# Homo sapiens PYCARD (Apoptosis-associated speck-like protein containing a CARD) (entries 1 to 299 of 599)

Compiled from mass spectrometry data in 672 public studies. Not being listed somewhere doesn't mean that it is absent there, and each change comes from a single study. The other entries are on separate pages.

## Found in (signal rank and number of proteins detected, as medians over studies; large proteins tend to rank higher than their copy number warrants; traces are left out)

* organotypic epidermis: #140 of 6700 (1 study)
* leukemic stem/progenitor cells: #200 of 7800 (1 study)
* skin organoid epidermis: #220 of 7100 (1 study)
* mobilized peripheral blood CD34+ cells: #250 of 8300 (1 study)
* THP-1 cells (Homo sapiens with Semliki Forest virus): #220 of 4900 (1 study)
* epidermis of skin equivalent: #200 of 3700 (1 study)
* jejunal mucosa: #270 of 6400 (1 study)
* jejunal enteroids: #320 of 6700 (1 study)
* MV4-11 cells: #320 of 6300 (6 studies, 160 to 800)
* MOLM-13 cells: #310 of 5800 (3 studies, 310 to 460)
* bone marrow: #300 of 3800 (2 studies, 240 to 360)
* ML-2 cells: #370 of 5800 (1 study)
* neutrophils: #270 of 2900 (5 studies, 150 to 1000)
* EOL-1 cells: #390 of 5900 (1 study)
* MDA-MB-415 cells: #320 of 4000 (1 study)
* OCI-AML3 cells: #350 of 4300 (3 studies, 320 to 430)
* SKM-1 cells: #410 of 6000 (1 study)
* MM6 cells: #420 of 5900 (1 study)
* OCI-AML2 cells: #410 of 5200 (2 studies, 350 to 470)
* mature monocyte-derived dendritic cells (Homo sapiens with human herpesvirus 2): #350 of 3800 (1 study)
* intestinal epithelial cell monolayers: #440 of 5500 (1 study)
* mature monocyte-derived dendritic cells: #370 of 3800 (1 study)
* low-density neutrophils: #350 of 3200 (1 study)
* THP-1 cells: #410 of 4400 (19 studies, middle half 340 to 1200)
* jejunal enterocytes: #490 of 6200 (1 study)
* monocyte-derived mature dendritic cells (Homo sapiens with Human alphaherpesvirus 1): #390 of 3900 (1 study)
* vertebra: #480 of 5700 (1 study)
* gingival crevicular fluid: #190 of 880 (1 study)
* iPSC-derived microglia: #440 of 4800 (4 studies, 330 to 740)
* monocyte-derived mature dendritic cells (Homo sapiens with Human alphaherpesvirus 2): #400 of 3900 (1 study)
* Mono-Mac-6 cells: #510 of 6000 (1 study)
* tumor interstitial fluid: #310 of 2200 (1 study)
* mature monocyte-derived dendritic cells (Homo sapiens with human herpesvirus 1): #400 of 3800 (1 study)
* SEM cells: #600 of 8100 (1 study)
* head and neck squamous cell carcinoma tumor: #640 of 9200 (1 study)
* peripheral blood leukemia cells: #520 of 5600 (3 studies, 520 to 830)
* stratum corneum: #420 of 3500 (1 study)
* monocyte-derived mature dendritic cells: #450 of 3900 (1 study)
* white blood cells: #340 of 2100 (2 studies, 130 to 540)
* SIG-M5 cells: #570 of 5800 (1 study)
* JJN-3 cells: #680 of 8400 (1 study)
* THP-1 cells (Homo sapiens with Mycobacterium marinum): #420 of 3100 (1 study)
* AML blasts: #590 of 5800 (2 studies, 530 to 640)
* monocytes (Homo sapiens with Zika virus): #420 of 2800 (1 study)
* NB4 cells: #550 of 4900 (2 studies, 240 to 870)
* gingival crevicular fluid (Homo sapiens with microbial community): #400 of 2500 (1 study)
* PLB-985 cells: #620 of 5900 (1 study)
* U937 cells: #600 of 5400 (6 studies, 190 to 1500)
* pelvis: #610 of 5400 (1 study)
* monocytes: #450 of 2800 (3 studies, 200 to 510)
* monocyte-derived macrophages: #600 of 5000 (8 studies, middle half 430 to 900)
* patient-derived tumoroids: #700 of 6600 (1 study)
* colon goblet cells: #710 of 6800 (1 study)
* OCI-AML5 cells: #660 of 5900 (1 study)
* circulating osteoprogenitor cells: #480 of 2900 (1 study)
* PL-21 cells: #680 of 5700 (1 study)
* duodenum: #350 of 1500 (1 study)
* blood neutrophils: #550 of 3500 (10 studies, middle half 290 to 1100)
* macrophages: #570 of 3600 (2 studies, 400 to 740)
* HCC1937 cells: #600 of 4100 (1 study)
* peripheral blood leukocytes: #630 of 4100 (1 study)
* skin dermal-epidermal junction: #300 of 920 (1 study)
* esophagus: #680 of 4600 (4 studies, 540 to 2200)
* iPSC-derived macrophages: #670 of 4500 (4 studies, 650 to 1300)
* nasal secretions: #380 of 1400 (1 study)
* surgical drain fluid: #420 of 1700 (1 study)
* ocular surface: #410 of 1600 (1 study)
* epidermal keratinocytes: #520 of 2600 (2 studies, 500 to 550)
* peripheral blood AML blasts: #800 of 5500 (1 study)
* skin-derived mast cells: #690 of 4100 (1 study)
* inner foreskin: #270 of 580 (1 study)
* microglia: #940 of 7200 (1 study)
* leukocytes: #330 of 880 (1 study)
* T cells: #690 of 3700 (5 studies, 290 to 2800)
* peripheral blood mononuclear cells: #870 of 5900 (5 studies, 290 to 2700)
* outer foreskin: #280 of 600 (1 study)
* memory T cells: #870 of 5500 (1 study)
* RS4;11 cells: #890 of 5800 (1 study)
* colon mucosa: #720 of 3700 (4 studies, 670 to 890)
* sputum: #440 of 1400 (4 studies, 230 to 800)
* chronic lymphocytic leukemia cells: #730 of 3800 (3 studies, 630 to 1400)
* ileum: #710 of 3500 (1 study)
* AML cells: #920 of 5800 (4 studies, 350 to 1200)
* enteroids: #970 of 6300 (1 study)
* THP-1 macrophages: #700 of 3200 (11 studies, middle half 430 to 930)
* CD4+ T cells: #900 of 5300 (2 studies, 670 to 1100)
* drain fluid: #480 of 1500 (1 study)
* CD34+ bone marrow cells: #800 of 4100 (1 study)
* B cells: #620 of 2400 (2 studies, 480 to 770)
* skin: #730 of 3200 (12 studies, middle half 590 to 900)
* MUTZ-3 cells: #830 of 4200 (1 study)
* UT-7 cells: #990 of 5900 (1 study)
* skin mast cells: #710 of 2900 (1 study)
* adipose tissue mast cells: #720 of 3000 (1 study)
* SW1463 cells: #1300 of 8600 (1 study)
* N/TERT keratinocytes: #940 of 4700 (1 study)
* naive T cells: #1000 of 5400 (1 study)
* articular chondrocytes: #1200 of 7200 (1 study)
* tear fluid: #760 of 3000 (5 studies, 680 to 1400)
* monocyte-derived dendritic cells: #650 of 2100 (1 study)
* CD4+ CAR-T cells: #1000 of 5100 (1 study)
* intermediate monocytes: #900 of 4100 (1 study)
* pancreatic cancer cell lines: #860 of 3500 (1 study)
* vertebra bone marrow: #1100 of 5400 (1 study)
* tonsil: #880 of 3600 (2 studies, 640 to 1100)
* colorectal tumor: #930 of 4000 (5 studies, 540 to 1200)
* colorectal adenoma: #1100 of 5200 (2 studies, 950 to 1200)
* epidermis: #680 of 2100 (4 studies, 340 to 880)
* MCF-7 cells: #1000 of 4800 (28 studies, middle half 800 to 1300)
* colon: #1000 of 4400 (7 studies, 780 to 2100)
* pelvis bone marrow: #1100 of 5500 (1 study)
* HL-60 cells: #1000 of 4600 (6 studies, 370 to 2000)
* synovial fluid: #340 of 490 (1 study)
* nasal epithelium ALI culture: #1000 of 4300 (1 study)
* activated CD4+ T cells: #900 of 3400 (1 study)
* SET-2 cells: #1200 of 5900 (1 study)
* wound fluid: #440 of 750 (1 study)
* HGEK-16 gingival keratinocytes (Homo sapiens with Aggregatibacter aphrophilus with Aggregatibacter actinomycetemcomitans): #920 of 3300 (1 study)
* CD8+ CAR-T cells: #1300 of 6400 (1 study)
* bronchial epithelial cells: #1200 of 5500 (1 study)
* nasal epithelium ALI culture (Homo sapiens with Severe acute respiratory syndrome coronavirus 2): #1100 of 4300 (1 study)
* HBEC3-KT cells: #1100 of 4600 (1 study)
* synovial fibroblasts: #1000 of 4100 (2 studies, 850 to 1200)
* U1 cells (Homo sapiens with Human immunodeficiency virus 1): #1300 of 6400 (1 study)
* rectal cancer: #1000 of 4000 (1 study)
* iPSC-derived cardiomyocyte differentiation culture: #1100 of 4400 (1 study)
* BJ fibroblasts: #810 of 2500 (1 study)
* bronchoalveolar lavage fluid: #730 of 2000 (3 studies, 360 to 2000)
* pancreatic tumor: #1200 of 5100 (4 studies, 1000 to 1600)
* Panc-1 cells: #1300 of 5900 (7 studies, 780 to 1900)
* carotid artery: #760 of 2200 (1 study)
* breast tumor: #1000 of 3700 (6 studies, 670 to 1500)
* pancreatic ductal adenocarcinoma xenograft (Homo sapiens with Mus musculus): #880 of 2800 (1 study)
* OKF6/TERT1 cells: #1100 of 4100 (1 study)
* mural thrombus: #700 of 1700 (1 study)
* limbal epithelial stem cells: #1100 of 4100 (1 study)
* HGEK-16 gingival keratinocytes (Homo sapiens with Aggregatibacter aphrophilus): #980 of 3300 (1 study)
* ovarian tumor: #1500 of 7300 (3 studies, 1400 to 1900)
* air-liquid interface bronchial epithelial cultures (Homo sapiens with Rhinovirus C): #750 of 1900 (1 study)
* induced regulatory T cells: #1000 of 3500 (1 study)
* lung tumor: #1300 of 5700 (4 studies, 1200 to 1600)
* CD8+ T cell clones: #930 of 2800 (1 study)
* liver metastasis: #1500 of 7000 (1 study)
* esophageal epithelium: #880 of 2500 (1 study)
* Kasumi-1 cells: #1200 of 4500 (3 studies, 580 to 1900)
* ascending colon: #840 of 2300 (1 study)
* bronchial epithelial cells (Homo sapiens with Severe acute respiratory syndrome-related coronavirus): #1300 of 5400 (1 study)
* HaCaT cells: #1100 of 3900 (5 studies, 620 to 1500)
* lymph node perfusate: #680 of 1500 (1 study)
* breast: #1400 of 5900 (3 studies, 1100 to 1900)
* dermal interstitial fluid: #640 of 1300 (1 study)
* dermis: #900 of 2500 (2 studies, 870 to 930)
* uterine fluid: #880 of 2400 (1 study)
* bronchial epithelial cells (Homo sapiens with Severe acute respiratory syndrome coronavirus 2): #1300 of 5400 (1 study)
* saliva: #510 of 790 (5 studies, 260 to 800)
* Caki-2 cells: #1000 of 3300 (1 study)
* cholangiocytes: #1600 of 7500 (1 study)
* skull bone marrow: #1200 of 4300 (1 study)
* lung alveoli: #750 of 1700 (1 study)
* NT2 cells: #1400 of 6100 (2 studies, 1300 to 1500)
* CD3+ T cells: #1000 of 3100 (1 study)
* BxPC-3 cells: #1100 of 3400 (2 studies)
* cardiac endothelial cells: #1700 of 8400 (1 study)
* CaOV3 cells: #1300 of 5000 (1 study)
* dental pulp stem cells: #1200 of 4400 (1 study)
* OSU-CLL cells: #540 of 840 (1 study)
* mitral valve: #1000 of 3000 (1 study)
* NUGC cells: #890 of 2200 (1 study)
* skull: #1200 of 4200 (2 studies, 720 to 1700)
* HGEK-16 gingival keratinocytes: #1000 of 3100 (1 study)
* conventional CD4+ T cells: #1000 of 3000 (1 study)
* SD-1 cells: #1400 of 5700 (1 study)
* acute myeloid leukemia cells: #1300 of 4300 (1 study)
* ileal surface epithelium: #620 of 1100 (1 study)
* oral squamous cell carcinoma: #1300 of 4600 (1 study)
* SK-MEL-28 cells: #1600 of 7000 (2 studies, 1100 to 2100)
* HGEK-16 gingival keratinocytes (Homo sapiens with Aggregatibacter actinomycetemcomitans): #1100 of 3300 (1 study)
* thrombus: #930 of 2300 (1 study)
* liver endothelial cells: #1800 of 8400 (1 study)
* anus: #980 of 2600 (1 study)
* intestinal organoid monolayers (Homo sapiens with microbial community): #1600 of 6300 (1 study)
* Ewing sarcoma xenograft tumors (Homo sapiens with Mus musculus): #1500 of 5600 (1 study)
* TEX cells: #1600 of 6800 (1 study)
* regulatory T cells: #1100 of 3100 (1 study)
* lung endothelial cells: #1900 of 8500 (1 study)
* tear fluid and conjunctival cells: #660 of 1100 (1 study)
* kidney: #1100 of 2900 (3 studies, 1000 to 3700)
* HFF-1 cells: #1400 of 4700 (4 studies, 1300 to 2300)
* NT2-D1 cells: #1400 of 4800 (1 study)
* amniotic fluid: #860 of 1800 (1 study)
* lung: #1300 of 4000 (8 studies, middle half 970 to 1700)
* intestine: #960 of 2200 (1 study)
* ChiPS4 cells: #1300 of 3900 (1 study)
* mature scar: #790 of 1400 (1 study)
* gingiva: #800 of 1400 (1 study)
* naive B cells: #1200 of 3300 (2 studies, 960 to 1500)
* A431 cells: #1400 of 4400 (1 study)
* HT-29 cells: #1900 of 8000 (4 studies, 1000 to 3500)
* colorectal cancer organoids: #1700 of 6300 (2 studies, 1600 to 1800)
* blood outgrowth endothelial cells: #1900 of 8300 (1 study)
* Ramos cells: #1400 of 4500 (5 studies, 1000 to 3100)
* kidney endothelial cells: #2000 of 8500 (1 study)
* colon organoids: #1300 of 3300 (3 studies, 560 to 1900)
* HMy2.C1R cells: #1900 of 7700 (1 study)
* CD8+ T cells: #1100 of 2400 (2 studies, 1000 to 1100)
* menstrual blood-derived mesenchymal stem cells: #780 of 1300 (1 study)
* AsPC-1 cells: #1400 of 4000 (3 studies, 1100 to 2600)
* KG-1 cells: #1700 of 6000 (1 study)
* keratinocytes: #1400 of 4200 (5 studies, 1100 to 2400)
* melanoma: #1900 of 7300 (3 studies, 1100 to 2200)
* HUVEC: #2000 of 8500 (3 studies, 1500 to 3000)
* HFF-1 cells (Homo sapiens with Monkeypox virus): #1200 of 3000 (1 study)
* CD4+CCR6+ T cells: #1600 of 5000 (1 study)
* NALM-6 cells: #2000 of 8100 (1 study)
* MM.1S cells: #1700 of 5900 (7 studies, 420 to 4700)
* Tig120 fibroblasts: #1300 of 3500 (1 study)
* PL45 cells: #1100 of 2500 (1 study)
* epithelium overlying fibroblastic foci: #1100 of 2500 (1 study)
* pancreatic tumor epithelium: #1300 of 3200 (1 study)
* adrenal medulla: #1100 of 2400 (1 study)
* umbilical cord blood: #1100 of 2200 (1 study)
* transplanted colon organoids: #1600 of 4700 (1 study)
* tumor-associated macrophages: #1600 of 4700 (2 studies, 970 to 2200)
* aortic endothelial cells: #1800 of 6100 (2 studies, 1600 to 2000)
* T24 cells: #2100 of 7700 (2 studies, 1400 to 2700)
* upper respiratory tract swabs (Homo sapiens with Severe acute respiratory syndrome coronavirus 2): #820 of 1200 (1 study)
* meningioma: #950 of 1600 (2 studies, 410 to 1500)
* BEAS-2B cells: #1700 of 5200 (2 studies)
* A549 cells: #2000 of 7200 (15 studies, middle half 1500 to 2800)
* urinary bladder: #1600 of 4600 (1 study)
* oral squamous cell carcinoma tissue: #980 of 1700 (1 study)
* pancreatic tumor stroma: #1100 of 1900 (1 study)
* RT-112 cells: #1200 of 2600 (1 study)
* CHME3 cells: #1500 of 3800 (1 study)
* nasal mucosa: #1500 of 4000 (1 study)
* PNT1A cells: #1800 of 5300 (1 study)
* MOLT-16 cells: #1400 of 3400 (1 study)
* aortic valve: #1500 of 3800 (1 study)
* naive pluripotent stem cells: #1600 of 4300 (1 study)
* hCMEC/D3 cells: #1800 of 5500 (2 studies, 1500 to 2200)
* induced pluripotent stem cells: #2200 of 7800 (13 studies, middle half 2000 to 3700)
* ABC-1 cells: #1400 of 3300 (1 study)
* pericytes (Homo sapiens with Severe acute respiratory syndrome coronavirus 2): #2000 of 6500 (1 study)
* soleus muscle: #1900 of 5800 (1 study)
* dermal fibroblasts: #1800 of 4900 (6 studies, 1100 to 4400)
* BT-474 cells: #2000 of 6100 (3 studies, 1700 to 3200)
* luminal progenitor cells: #1900 of 5800 (1 study)
* colon submucosa/wall: #1400 of 3000 (1 study)
* endothelial colony forming cells: #2300 of 8300 (1 study)
* A549 cells (Homo sapiens with Influenza A virus): #2400 of 8600 (3 studies, 1200 to 5900)
* SCC61 cells: #1500 of 3300 (1 study)
* lymphoblastoid cells: #1600 of 3600 (2 studies, 1400 to 1700)
* NUGC-4 cells: #1200 of 2300 (1 study)
* MCF10A cells: #2200 of 6800 (4 studies, 1200 to 4200)
* honeycomb cyst airway: #1600 of 3500 (1 study)
* iPS cells: #1600 of 3800 (4 studies, 1100 to 1600)
* coronary artery endothelial cells: #1800 of 4700 (3 studies, 1800 to 2100)
* H292 cells: #1100 of 1700 (1 study)
* sonicate fluid: #1100 of 1900 (2 studies, 550 to 1700)
* KYSE-270 cells: #2400 of 8300 (1 study)
* hepatic progenitor cells: #1500 of 3400 (1 study)
* high-grade glioma: #1800 of 4600 (1 study)
* myotubes: #1800 of 4800 (1 study)
* pericytes (Homo sapiens with Human immunodeficiency virus 1 with Severe acute respiratory syndrome coronavirus 2): #2100 of 6500 (1 study)
* lentoid bodies: #2500 of 8700 (1 study)
* EBC-1 cells: #1900 of 5000 (2 studies, 1500 to 2300)
* NCI-H292 cells: #1200 of 2000 (1 study)
* brain endothelial cells: #2500 of 8500 (1 study)
* olfactory neuroepithelial cells: #1500 of 2900 (1 study)
* HPAF-II cells: #1600 of 3400 (2 studies, 890 to 2300)
* lymph node: #1200 of 2000 (1 study)
* pancreatic stroma: #2000 of 5300 (1 study)
* thymus: #1500 of 3100 (1 study)
* olfactory mucosa: #1600 of 3300 (1 study)
* SK-HEP-1 cells: #1700 of 3600 (1 study)
* fibroblasts: #1900 of 4700 (3 studies, 1800 to 4400)
* ACHN cells: #1600 of 3400 (1 study)
* A549 cells (Homo sapiens with Severe acute respiratory syndrome coronavirus 2): #2200 of 6000 (2 studies, 2000 to 2400)
* urothelial cells: #2400 of 7500 (1 study)
* SW480 cells: #2400 of 6900 (5 studies, 910 to 2800)
* hESC-derived organoids: #2400 of 7200 (1 study)
* BJ-5ta cells: #2300 of 6400 (1 study)
* HFF-1 cells (Homo sapiens with Human betaherpesvirus 5): #2000 of 5100 (1 study)
* skin tumor: #2300 of 6500 (1 study)
* Capan-2 cells: #1700 of 3600 (2 studies, 1100 to 2400)
* CFPAC-1 cells: #1300 of 2100 (1 study)
* fibroblastic foci: #1500 of 2700 (1 study)
* urothelial cells (Homo sapiens with BK polyomavirus): #2500 of 7500 (1 study)
* infrarenal aorta: #1400 of 2300 (1 study)
* thyroid gland: #1900 of 4100 (2 studies, 1600 to 2200)
* pancreatic cancer cells: #2300 of 6300 (1 study)
* LP-1 cells: #2700 of 8100 (1 study)
* bile duct: #2000 of 4600 (1 study)
* IMR-90 cells: #2600 of 7500 (1 study)
* osteoblasts: #2500 of 7100 (1 study)
* skeletal muscle myotubes: #1800 of 3400 (2 studies, 1500 to 2000)
* thyroid: #1300 of 1900 (1 study)
* cartilage chondrocytes: #1700 of 3100 (1 study)
* endometrium: #1900 of 4000 (1 study)